**Targeted negative-mode metabolite panel of unstimulated wild-type mouse splenic CD8 T cells**

CD8 T cells were taken from the spleens of wild-type (CRBN +/+) mice and collected without stimulation, before exposure to plate-bound anti-CD3 antibody. The cells were cleaned over a Ficoll gradient and washed in PBS, then measured with a targeted panel of small polar metabolites by reversed-phase LC-MS in negative ion mode. The study as a whole asks how loss of cereblon (CRBN) alters T-cell metabolism. CRBN is the substrate receptor of a CRL4 E3 ubiquitin ligase and the target of thalidomide-class drugs.

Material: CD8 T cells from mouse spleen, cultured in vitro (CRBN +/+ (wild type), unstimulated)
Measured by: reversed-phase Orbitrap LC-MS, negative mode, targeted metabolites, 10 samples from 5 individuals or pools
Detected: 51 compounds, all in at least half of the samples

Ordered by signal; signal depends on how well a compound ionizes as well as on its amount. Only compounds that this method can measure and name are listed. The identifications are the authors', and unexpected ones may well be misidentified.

Glyceraldehyde or Lactic acid
Uridine
Disaccharide
Hexose
Succinic acid
Xanthine
Malonic acid
D-Malic acid
Cytidine
Guanine
Hypoxanthine
Urocanic acid
2-Hydroxyisobutyric acid
N-Methyl-D-aspartic acid
Glutaric acid
Citramalic acid
Glutamine
Uric acid
4-Methyl-2-oxopentanoic acid
Threonine or Homoserine
Tyrosine
Ethylmalonic acid
O-Acetylserine
Pentose
Adenine
Allantoin
Gluconic acid
Hexose alcohol
Isocitric acid
Glycolic acid
Phenylalanine
Cysteinesulfinic acid
Creatine
Homovanillic acid
N-Acetylserine
Thymidine monophosphate
Uracil
Methionine
N-Acetylglycine
3-Methyl-2-oxovaleric acid
N-Acetylleucine
4-Pyridoxic acid
Azelaic acid
4-Guanidinobutanoic acid
GMP
N-Acetylaspartic acid
3-Hydroxyphenylacetic acid
2-Hydroxyphenylacetic acid
N-Acetylglutamic acid
Mevalonolactone
Nicotinic acid

The list is led by a feature assigned to lactate or glyceraldehyde, followed by uridine, sugars and the TCA-cycle intermediates succinate and malate. Nucleobases and purine breakdown products such as xanthine, hypoxanthine, guanine and uric acid are also prominent. Signal intensities from different metabolites reflect ionization efficiency as well as amount, so ranks across compounds are only a rough guide to relative abundance. The 10 replicates come from 5 mice, so some are repeat measurements rather than independent animals.